Homo sapiens RCOR3, REST corepressor 3 [Q9P2K3] (entries 1 to 175 of 350)

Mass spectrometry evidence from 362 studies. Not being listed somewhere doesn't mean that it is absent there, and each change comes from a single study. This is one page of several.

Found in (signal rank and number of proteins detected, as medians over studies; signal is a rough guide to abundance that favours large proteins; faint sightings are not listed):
CD4+ CAR-T cells — rank 830 of 5100 (1 study)
LNCaP AI cells — rank 1400 of 6700 (1 study)
mammary xenograft tumor (Homo sapiens with Mus musculus) — rank 1700 of 8100 (1 study)
cancer cell lines — rank 1600 of 7300 (1 study)
TIG-3 cells — rank 1700 of 6700 (1 study)
JJN-3 cells — rank 2000 of 8400 (1 study)
HEL cells — rank 1600 of 5500 (1 study)
HFFF-TERT fibroblasts (Homo sapiens with human cytomegalovirus) — rank 1700 of 5800 (1 study)
trophectoderm-like cells — rank 2100 of 8600 (1 study)
medulloblastoma tumor — rank 2100 of 8300 (1 study)
T2 cells — rank 1600 of 4700 (1 study)
A2780 cells — rank 2100 of 7300 (3 studies, 1500 to 3100)
iPSC-derived neural cells — rank 2200 of 8300 (1 study)
medulloblastoma — rank 2200 of 7700 (2 studies, 2100 to 2300)
LP-1 cells — rank 2400 of 8100 (1 study)
Hs 578T cells — rank 2000 of 5500 (1 study)
skin tumor — rank 2200 of 6500 (1 study)
T-ALL cells — rank 2400 of 7500 (1 study)
stem cell-derived islets — rank 1900 of 4700 (1 study)
tumor — rank 2200 of 6200 (1 study)
H460 cells — rank 2300 of 6500 (1 study)
ventricular zone — rank 1400 of 2600 (1 study)
CD34+ bone marrow cells — rank 1800 of 4100 (1 study)
AMO-1 cells — rank 1800 of 3900 (2 studies, 1500 to 2100)
NCI-H929 cells — rank 2700 of 8500 (1 study)
cultured breast cell line — rank 2400 of 6900 (1 study)
hESC-derived organoids — rank 2500 of 7200 (1 study)
neutrophils — rank 1500 of 2500 (1 study)
SK-MEL-2 cells — rank 2600 of 8000 (1 study)
cortical plate — rank 1500 of 2600 (1 study)
Mast97 cells — rank 2800 of 8700 (1 study)
CD34+ hematopoietic stem/progenitor cells — rank 2500 of 7000 (1 study)
mobilized peripheral blood CD34+ cells — rank 2800 of 8300 (1 study)
Merkel cell carcinoma xenograft tumor (Homo sapiens with Mus musculus) — rank 3200 of 11000 (1 study)
SK-MEL-147 cells — rank 2800 of 8000 (1 study)
MAST109 cells — rank 2900 of 8700 (1 study)
prostate cancer cells — rank 2900 of 8400 (2 studies, 2500 to 3300)
renal proximal tubular epithelial cells (Homo sapiens with BK polyomavirus) — rank 2700 of 7500 (1 study)
NCI-H2030 cells — rank 2800 of 7900 (1 study)
HaCaT cells (Homo sapiens with Human alphaherpesvirus 1) — rank 2400 of 5800 (1 study)
RC-K8 cells — rank 2800 of 7800 (1 study)
iPSC-derived cardioids — rank 2200 of 4600 (1 study)
renal proximal tubular epithelial cells — rank 2800 of 7500 (1 study)
NCI-H1975 cells — rank 2900 of 7900 (1 study)
OVCAR-3 cells — rank 3100 of 8700 (2 studies, 3000 to 3200)
KCNR cells — rank 3100 of 8700 (1 study)
glioblastoma stem cells — rank 1900 of 3400 (1 study)
BLM cells — rank 2900 of 7700 (1 study)
MV4-11 cells — rank 3100 of 8400 (2 studies, 2900 to 3200)
leukemic stem/progenitor cells — rank 3000 of 7800 (1 study)
HFFF-TERT fibroblasts (Homo sapiens with Human betaherpesvirus 5) — rank 2900 of 7000 (2 studies, 2200 to 3600)
diffuse intrinsic pontine glioma cells — rank 1800 of 2600 (1 study)
A549 cells (Homo sapiens with Simian adenovirus Y25 with Severe acute respiratory syndrome coronavirus 2) — rank 2800 of 6400 (1 study)
soleus muscle — rank 2700 of 5800 (1 study)
SUM159PT cells — rank 3000 of 7200 (1 study)
OCI-AML2 cells — rank 2300 of 4400 (2 studies, 900 to 3800)
iPSC-derived dopaminergic neurons — rank 3300 of 8800 (1 study)
HaCaT cells — rank 3100 of 7700 (2 studies, 2500 to 3700)
neurons — rank 2700 of 5800 (1 study)
neural progenitor cells — rank 3000 of 7300 (3 studies, 2500 to 3300)
OPM-2 cells — rank 3200 of 8100 (1 study)
HFFF2 cells (Homo sapiens with Human betaherpesvirus 5) — rank 3000 of 6800 (1 study)
iPSC-derived neuronal cells — rank 3200 of 7600 (1 study)
embryonic stem cells — rank 3500 of 9300 (2 studies, 2100 to 5000)
iPSC-derived cortical neurons — rank 2500 of 4600 (1 study)
A375 cells — rank 3300 of 8000 (5 studies, 1600 to 4500)
MCF-7 cells — rank 3300 of 7800 (7 studies, 1600 to 5800)
BT-474 cells — rank 2900 of 5800 (4 studies, 1700 to 3700)
A431 cells — rank 3300 of 8000 (2 studies, 2800 to 3800)
SH-SY5Y cells — rank 3300 of 7500 (11 studies, middle half 2800 to 3600)
cerebral organoids — rank 3200 of 7200 (4 studies, 1700 to 3400)
SK-N-BE(2) cells — rank 3100 of 6800 (2 studies, 2700 to 3500)
MD55A3 cells — rank 3300 of 7700 (1 study)
KM12C cells — rank 3100 of 6800 (1 study)
lymphoma cell lines — rank 3600 of 9100 (1 study)
blastocyst — rank 2900 of 5800 (1 study)
THP-1 macrophages (Homo sapiens with Vaccinia virus) — rank 3300 of 7200 (1 study)
K562 cells — rank 3300 of 7400 (12 studies, middle half 2900 to 3500)
VCaP cells — rank 3300 of 7100 (1 study)
urothelial cells — rank 3400 of 7500 (1 study)
Jurkat cells — rank 3400 of 7500 (9 studies, middle half 3000 to 3500)
ARPE-19 cells — rank 3600 of 8300 (1 study)
fibroblasts (Homo sapiens with human cytomegalovirus) — rank 3200 of 6600 (1 study)
PANC-1 cells — rank 3600 of 8200 (2 studies, 3200 to 3900)
HGEK-16 gingival keratinocytes (Homo sapiens with Aggregatibacter actinomycetemcomitans) — rank 2300 of 3300 (1 study)
cervical squamous cell carcinoma cells — rank 3100 of 6300 (1 study)
NB1 cells — rank 3600 of 8300 (2 studies, 3300 to 3900)
neural stem cells — rank 3600 of 8400 (2 studies, 2900 to 4400)
MM.1S cells — rank 3100 of 6100 (6 studies, 2600 to 3500)
BE(2)-C cells — rank 3400 of 7400 (1 study)
SeAx cells — rank 2300 of 3500 (1 study)
NALM-6 cells — rank 3600 of 8100 (1 study)
pluripotent stem cells — rank 3000 of 5600 (1 study)
midbrain organoids — rank 3200 of 6300 (1 study)
HGEK-16 gingival keratinocytes (Homo sapiens with Aggregatibacter aphrophilus with Aggregatibacter actinomycetemcomitans) — rank 2300 of 3300 (1 study)
double-positive cells — rank 3000 of 5800 (1 study)
urothelial cells (Homo sapiens with BK polyomavirus) — rank 3500 of 7500 (1 study)
fibroblasts (Homo sapiens with Human betaherpesvirus 5) — rank 3400 of 6900 (1 study)
THP-1 macrophages — rank 3200 of 6300 (2 studies, 3100 to 3400)
choroid plexus organoids — rank 3200 of 6300 (1 study)
HFFF2 cells — rank 3300 of 6700 (1 study)
HT-29 cells — rank 3900 of 9100 (3 studies, 3500 to 4800)
germinal vesicle oocytes — rank 3200 of 6000 (1 study)
BT-549 cells — rank 3200 of 6100 (2 studies, 2300 to 4200)
NCI-H660 cells — rank 4000 of 9500 (1 study)
Kasumi-1 cells — rank 3000 of 5000 (2 studies, 1800 to 4100)
LM2 cells — rank 3600 of 7400 (1 study)
22Rv1 cells — rank 3400 of 6700 (3 studies, 1700 to 3700)
PC-3 cells — rank 3600 of 7600 (3 studies, 2400 to 6300)
MEG-01 cells — rank 3600 of 7300 (2 studies, 3100 to 4100)
T47D cells — rank 3200 of 5700 (4 studies, 2100 to 4200)
BT-20 cells — rank 3800 of 8100 (1 study)
RD cells — rank 3700 of 7700 (2 studies, 3500 to 3900)
DAOY cells — rank 3500 of 7000 (1 study)
breast tumor — rank 2900 of 4700 (2 studies)
KM12SM cells — rank 3500 of 6700 (1 study)
MOLT-4 cells — rank 3300 of 6100 (1 study)
AML cells — rank 3300 of 6000 (3 studies, 1900 to 3400)
THP-1 cells — rank 3300 of 6100 (5 studies, 1600 to 4800)
colon organoids — rank 3700 of 7500 (1 study)
SEM cells — rank 3900 of 8100 (1 study)
SK-BR-3 cells — rank 3200 of 5700 (2 studies, 3000 to 3400)
pancreatic islets — rank 3600 of 6900 (1 study)
AML blasts — rank 3300 of 5800 (2 studies, 3000 to 3600)
fibroblasts (Homo sapiens with Murine respirovirus) — rank 3700 of 7300 (1 study)
MCF7 and T47D cells — rank 3800 of 7400 (1 study)
U937 cells — rank 3400 of 5800 (2 studies, 2500 to 4200)
1321N1 cells — rank 4600 of 11000 (1 study)
pancreas — rank 3500 of 6300 (2 studies, 3300 to 3700)
fibroblasts — rank 3700 of 7000 (2 studies)
A549 cells — rank 3800 of 7400 (11 studies, middle half 3200 to 4700)
U2OS cells — rank 3900 of 7800 (6 studies, 2700 to 4900)
head and neck squamous cell carcinoma tumor — rank 4300 of 9200 (1 study)
HMC3 cells — rank 4000 of 8200 (1 study)
HepG2 cells — rank 3800 of 7200 (10 studies, middle half 3600 to 4100)
Flp-In T-REx 293 cells — rank 4100 of 8300 (1 study)
articular chondrocytes — rank 3800 of 7200 (1 study)
PSN1 cells — rank 4300 of 8900 (1 study)
iPSC-derived midbrain progenitor cells — rank 3700 of 6700 (1 study)
HEK293T cells — rank 4000 of 7600 (13 studies, middle half 3300 to 4400)
SW480 cells — rank 4000 of 7900 (3 studies, 3800 to 4500)
OCI-AML3 cells — rank 3000 of 4300 (1 study)
LNCaP cells — rank 3700 of 6400 (4 studies, 3100 to 4300)
TT cells — rank 4200 of 8100 (1 study)
mesangial cells — rank 3800 of 6800 (1 study)
MDA-MB-468 cells — rank 3800 of 6700 (3 studies, 3700 to 5900)
MIA PaCa-2 cells — rank 3900 of 7000 (3 studies, 3200 to 4200)
KM12L4a cells — rank 3500 of 5600 (1 study)
Huh7 cells — rank 4000 of 7400 (7 studies, 3000 to 6300)
1BR3-hTERT cells — rank 4000 of 7400 (1 study)
SW620 cells — rank 4000 of 7300 (2 studies, 3900 to 4200)
breast — rank 3600 of 5900 (1 study)
metastatic pancreatic ductal adenocarcinoma tumor — rank 4000 of 7000 (1 study)
HEK293 cells — rank 4100 of 7400 (16 studies, middle half 3100 to 4500)
bladder cancer cell lines — rank 3300 of 4900 (1 study)
GSC456 glioblastoma stem cells — rank 4000 of 7000 (1 study)
blood outgrowth endothelial cells — rank 4300 of 8300 (1 study)
KG-1 cells — rank 3700 of 6000 (1 study)
T cells — rank 3400 of 5100 (1 study)
cardiac endothelial cells — rank 4400 of 8400 (1 study)
testis — rank 3600 of 5700 (1 study)
blood neutrophils — rank 3400 of 5000 (1 study)
Calu-3 cells — rank 4200 of 7400 (2 studies, 4000 to 4300)
iPSC-derived cardiomyocytes — rank 3800 of 6200 (3 studies, 1500 to 4000)
Caco-2 cells (Homo sapiens with Severe acute respiratory syndrome coronavirus 2) — rank 3800 of 6100 (2 studies, 3000 to 4600)
K029A cells — rank 3900 of 6600 (1 study)
DLD-1 cells — rank 4600 of 8900 (3 studies, 3800 to 5200)
OCI-Ly1 cells — rank 4300 of 7900 (1 study)
pancreatic neuroendocrine neoplasm — rank 4100 of 7000 (1 study)
peripheral blood leukemia cells — rank 3700 of 5800 (1 study)
CD4+ T cells — rank 4300 of 7700 (2 studies, 3900 to 4700)
TEX cells — rank 4000 of 6800 (1 study)
iPSC-derived retinal pigment epithelium — rank 4300 of 7600 (1 study)
mesenchymal stem cells — rank 4200 of 7200 (2 studies, 3800 to 4600)
naive T cells — rank 3600 of 5400 (1 study)